**SYT7 Synaptotagmin-7, Homo sapiens**

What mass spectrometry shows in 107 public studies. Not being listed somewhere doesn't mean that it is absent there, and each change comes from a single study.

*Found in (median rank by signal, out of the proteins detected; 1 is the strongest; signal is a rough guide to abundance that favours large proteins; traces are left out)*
- semen; rank 430 of 1800 (1 study)
- premotor cortex; rank 620 of 3700 (1 study)
- seminal plasma; rank 280 of 780 (1 study)
- temporal cortex; rank 750 of 4800 (2 studies, 700 to 800)
- prefrontal cortex; rank 810 of 5100 (2 studies, 560 to 1100)
- iPSC-derived cortical neurons; rank 1000 of 4600 (1 study)
- hippocampal graft (Homo sapiens with Mus musculus); rank 1300 of 7600 (1 study)
- sperm; rank 910 of 3600 (4 studies, 590 to 2300)
- white matter; rank 1000 of 4000 (2 studies, 740 to 1300)
- TT cells; rank 1600 of 8100 (1 study)
- frontal cortex; rank 1100 of 3700 (4 studies, 830 to 1500)
- cerebral cortex; rank 1400 of 5500 (5 studies, 780 to 1500)
- pancreatic islets; rank 1500 of 5200 (2 studies, 1400 to 1500)
- middle temporal gyrus; rank 1200 of 3200 (1 study)
- iPSC-derived dopaminergic neurons; rank 2000 of 8800 (1 study)
- hippocampus; rank 1400 of 4200 (3 studies, 970 to 2800)
- sensorimotor cortex; rank 1300 of 3200 (1 study)
- substantia nigra; rank 1600 of 5000 (2 studies, 1500 to 1800)
- exocrine pancreas; rank 1900 of 6700 (1 study)
- motor cortex; rank 1300 of 3000 (1 study)
- cortical organoids; rank 1900 of 6100 (1 study)
- pancreatic β-like cell spheroids; rank 1200 of 2400 (1 study)
- brainstem; rank 1600 of 4000 (1 study)
- amygdala; rank 1100 of 1700 (1 study)
- olfactory bulb; rank 1500 of 3000 (2 studies, 1100 to 1800)
- cerebellum; rank 1600 of 3500 (4 studies, 1200 to 2000)
- pheochromocytoma cells; rank 1800 of 3600 (1 study)
- perirhinal cortex; rank 2200 of 4900 (1 study)
- brain; rank 2200 of 4900 (4 studies, 760 to 4300)
- temporal lobe; rank 2000 of 3800 (1 study)
- dorsolateral prefrontal cortex; rank 1700 of 2800 (1 study)
- induced neurons; rank 2700 of 6700 (4 studies, 1200 to 4500)
- CA1 region of hippocampus; rank 2400 of 5300 (1 study)
- entorhinal cortex; rank 2300 of 4800 (1 study)
- Purkinje cells; rank 2100 of 3400 (1 study)
- iPSC-derived neurons; rank 3100 of 7500 (4 studies, 1200 to 3900)
- prostate cancer organoids; rank 3500 of 7100 (1 study)
- NCI-H660 cells; rank 4200 of 9500 (1 study)
- dentate gyrus; rank 3100 of 4900 (1 study)
- VCaP cells; rank 3900 of 7100 (1 study)
- stem cell-derived cerebral organoids; rank 3500 of 5600 (1 study)
- medulloblastoma; rank 4100 of 7200 (1 study)
- MDA-MB-468 cells; rank 5100 of 11000 (1 study)
- KCNR cells; rank 4600 of 8700 (1 study)
- MCF7 and T47D cells; rank 4400 of 7400 (1 study)
- MCF7 cells; rank 4700 of 8600 (3 studies, 2700 to 5600)
- pancreatic neuroendocrine neoplasm; rank 4400 of 7000 (1 study)
- Merkel cell carcinoma xenograft tumor (Homo sapiens with Mus musculus); rank 5500 of 11000 (1 study)
- COR-L24 cells; rank 5000 of 8500 (1 study)
- LNCaP AI cells; rank 4500 of 6700 (1 study)
- Huh7 cells (Homo sapiens with SARS coronavirus); rank 4500 of 6500 (1 study)
- cerebral organoids; rank 5000 of 7500 (3 studies, 3400 to 5200)
- pancreatic tumor; rank 5100 of 7600 (1 study)
- lung; rank 5800 of 8800 (1 study)
- embryoid bodies; rank 6100 of 9000 (1 study)
- prostate cancer cells; rank 6400 of 9600 (1 study)
- LS180 cells; rank 7200 of 11000 (1 study)

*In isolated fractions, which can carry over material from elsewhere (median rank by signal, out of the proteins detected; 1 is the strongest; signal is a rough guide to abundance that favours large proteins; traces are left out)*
- seminal plasma, extracellular vesicles; rank 240 of 2200 (1 study)
- brain, extracellular vesicles; rank 350 of 2400 (2 studies, 280 to 410)
- angular gyrus, Sarkosyl-soluble fraction; rank 480 of 4000 (1 study)
- cerebral cortex, synaptoneurosomes; rank 710 of 5400 (1 study)
- white matter, extracellular vesicles; rank 660 of 3500 (1 study)
- angular gyrus, sarkosyl-insoluble fraction; rank 970 of 7500 (1 study)

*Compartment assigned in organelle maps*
- endoplasmic reticulum, including peroxisome; HCC827 cells, NCI-H322 cells
- plasma membrane; HEK293 cells, iNeurons
- Golgi apparatus, including endosome and lysosome; MCF7 cells

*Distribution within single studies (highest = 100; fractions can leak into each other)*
- upper aerodigestive tract cancer cell lines 100, breast cancer cell lines 75, large intestine cancer cell lines 47, lung cancer cell lines 28, down to kidney cancer cell lines 10
- HCC1187 cells 100, SK-BR-3 cells 99, MCF7 cells 78, HCC70 cells 62, down to BT-549 cells 28
- HCC2157 cells 100, SUM185PE cells 77, MDA-MB-468 cells 54, HCC1599 cells 48, down to MDA-MB-453 cells 33
- TT cells 100, COR-L24 cells 14, KYSE-270 cells 1, SU.86.86 cells 1

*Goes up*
- human A431 epidermoid carcinoma cells | gefitinib (48 h) vs untreated, both with control siRNA | 1.3-fold (n=3)
- extracellular vesicles isolated from human amniotic fluid | term vs second trimester gestation | 2.9-fold (n=6)
- human neural stem cells differentiated in culture for 14 days vs human neural stem cells in culture | 14 days of differentiation (PBS) vs undifferentiated | quantified only in PBS (n=3)
- embryoid bodies differentiated from human H9 embryonic stem cells vs human H9 embryonic stem cells | embryoid body differentiation vs undifferentiated stem cells | 1.9-fold (n=3)
- embryoid bodies differentiated from human HS980 embryonic stem cells vs human HS980 embryonic stem cells | embryoid body differentiation vs undifferentiated stem cells | 1.6-fold (n=3)
- human Huh7 hepatoma cells | 10 mM FAC vs untreated | 1.6-fold (n=4)
- human Huh7 hepatoma cells | 10 mM FAC with copper vs untreated | 1.8-fold (n=4)
- human hiPSC-derived Ngn2-induced neurons vs human hiPSCs | Ngn2-induced neurons (18 days) vs hiPSCs | 9.6-fold (n=2)
- H9 human embryonic stem cells differentiating into induced neurons by NGN2 induction | day 1 vs day 0 of neuronal differentiation | 1.6-fold (n=2)
- H9 human embryonic stem cells differentiating into induced neurons by NGN2 induction | day 2 vs day 0 of neuronal differentiation | 2.4-fold (n=2)
- H9 human embryonic stem cells differentiating into induced neurons by NGN2 induction | day 4 vs day 0 of neuronal differentiation | 2.8-fold (n=2)
- H9 human embryonic stem cells differentiating into induced neurons by NGN2 induction | day 6 vs day 0 of neuronal differentiation | 5.4-fold (n=2); this study has 3 more such comparisons
- human iPSC-derived NGN2-induced glial-free excitatory neurons (igNeurons) differentiated from iPSCs | 9 days of differentiation vs undifferentiated iPSCs | 57-fold (n=3)
- human iPSC-derived NGN2-induced glial-free excitatory neurons (igNeurons) differentiated from iPSCs | day 40 neurons vs undifferentiated iPSCs | 100-fold (n=3)
- human iPSC-derived cells carrying doxycycline-inducible NGN2, cultured feeder-free | day 7 of neuronal induction vs undifferentiated iPSCs | quantified only in Day 7 neurons (n=3)
- human iPSC-derived cells carrying doxycycline-inducible NGN2, cultured feeder-free | day 14 of neuronal induction vs undifferentiated iPSCs | quantified only in Day 14 neurons (n=3)
- human induced pluripotent stem cells differentiated into keratinocytes in culture | day 17 of differentiation vs day 0 | 1.6-fold (n=5)
- human KOLF2.1J iPSCs differentiated into neurons in culture | day 3 of neuronal differentiation vs undifferentiated iPSCs | 14-fold (n=5)
- human KOLF2.1J iPSCs differentiated into neurons in culture | day 7 of neuronal differentiation vs undifferentiated iPSCs | 30-fold (n=5)
- human KOLF2.1J iPSCs differentiated into neurons in culture | day 10 of neuronal differentiation vs undifferentiated iPSCs | 28-fold (n=5)
- human KOLF2.1J iPSCs differentiated into neurons in culture | day 14 of neuronal differentiation vs undifferentiated iPSCs | 28-fold (n=5); this study has 2 more such comparisons
- human NGN3-inducible iPSC-derived neurons (NGN3m line) differentiated in culture | day 5 vs day 0 of doxycycline-induced NGN3 differentiation | quantified only in Day 5 (n=3)
- human LNCaP cells grown in charcoal-stripped serum medium | 10 nM R1881 vs ethanol vehicle | 2.5-fold (n=3)
- human LUHMES cells differentiated towards neurons in culture | day 15 of differentiation vs day 0, wild type | quantified only in WT day 15 (n=3)
- human MCF7 breast cancer cells | STARD7 shRNA knockdown vs control shRNA | 2.4-fold (n=3)
- human MCF7 breast cancer cells | long-term estrogen-deprived (LTED) cells in their own estrogen-free medium vs parental cells in normal medium | 1.9-fold (n=3)
- human PC3 cells | compound T (48 h) vs DMSO | 1.8-fold (n=3)
- human SH-SY5Y neuroblastoma cells | retinoic acid in 10% FBS for 6 days vs undifferentiated | 10-fold (n=3)
- human SH-SY5Y neuroblastoma cells | retinoic acid then retinoic acid plus TPA in 10% FBS for 6 days vs undifferentiated | 7.5-fold (n=3)
- human SH-SY5Y neuroblastoma cells | retinoic acid in 3% FBS for 6 days vs undifferentiated | 9.9-fold (n=3)
- human SH-SY5Y neuroblastoma cells | retinoic acid then retinoic acid plus TPA in 3% FBS for 6 days vs undifferentiated | 6-fold (n=3)

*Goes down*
- human BT-474 breast cancer cells | trastuzumab-resistant vs parental | 3.4-fold
- brain microvessels isolated from post-mortem human cortex | development group (neonates and infants) vs children and adults | 3.9-fold (n=10)
- colorectal cancer patient-derived organoid cells expanded in culture | interferon gamma (600 ng/ml, 48 h) vs DMSO vehicle control | 1.9-fold (n=3)
- cultured human cells | covalent PIN1 inhibitor CL41 vs DMSO | 1.3-fold (n=2)
- human HEK cells with inducible His-tagged AFG3L2 | doxycycline-induced AFG3L2 E408Q vs uninduced (DMSO) | 1.6-fold (n=5)
- human Huh7 cells | 10 µM DUBTAC A1 (48 h) vs DMSO | 1.6-fold (n=3)
- human induced pluripotent stem cells differentiated into keratinocytes in culture | passage 0 vs day 17 of differentiation | quantified only in Day 17 (n=5)
- early-stage non-small cell lung cancer tumours | squamous cell carcinoma vs adenocarcinoma | 1.4-fold (n=32)
- human pluripotent stem cells differentiating into cerebral organoids | 4 days vs 0 min of differentiation | 5-fold (n=4)
- human pluripotent stem cells differentiating into cerebral organoids | 8 days vs 0 min of differentiation | 4.2-fold (n=4)
- human SW620 colorectal adenocarcinoma cells vs human SW480 colorectal adenocarcinoma cells | SW620 vs SW480 cells | 1.7-fold (n=3)
- laser-microdissected grey matter of temporal cortex from human post-mortem brain | semantic dementia vs non-demented controls | 1.6-fold (n=22)

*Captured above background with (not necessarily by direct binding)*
- primary high-grade serous ovarian cancer cells derived from patient ascites and cultured ex vivo | 3D spheres enriched for cancer stem cells vs adherent 2D culture | 2.7-fold (n=10)

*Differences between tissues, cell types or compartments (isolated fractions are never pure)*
- Homo sapiens A549 cells | late vs early endosomes, infected without amphotericin B | 2.8-fold higher (n=3)
- cortical brain tissue of healthy adult humans | isolated cerebral vessels vs bulk cortical tissue | 4.6-fold lower (n=4)
- laser-microdissected formalin-fixed post-mortem human brain tissue | white matter vs cortex in control brain | 3.8-fold lower (n=3)

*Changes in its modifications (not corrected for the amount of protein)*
- T58 phosphorylation (O43581): human pluripotent stem cells differentiating into cerebral organoids | 1 day vs 0 min of differentiation | 1.5-fold lower (n=4)
- T58 phosphorylation (O43581): human pluripotent stem cells differentiating into cerebral organoids | 4 days vs 0 min of differentiation | 3.3-fold lower (n=4)
- T58 phosphorylation (O43581): human pluripotent stem cells differentiating into cerebral organoids | 8 days vs 0 min of differentiation | 2-fold lower (n=4)